# Uncharacterized protein C8orf58 (C8orf58), Homo sapiens

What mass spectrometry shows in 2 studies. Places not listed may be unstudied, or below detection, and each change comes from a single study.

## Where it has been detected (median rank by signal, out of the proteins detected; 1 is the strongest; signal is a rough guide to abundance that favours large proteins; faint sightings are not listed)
• vertebra [#1100 of 5700 (1 study)]
• skull [#1200 of 5100 (1 study)]
• pelvis [#2200 of 5400 (1 study)]
• NCI-H2030 cells [#2800 of 6200 (1 study)]
• pelvis bone marrow [#2700 of 5500 (1 study)]

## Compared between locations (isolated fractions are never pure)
• skull vs pelvis — Homo sapiens — 1.8× higher (n=15)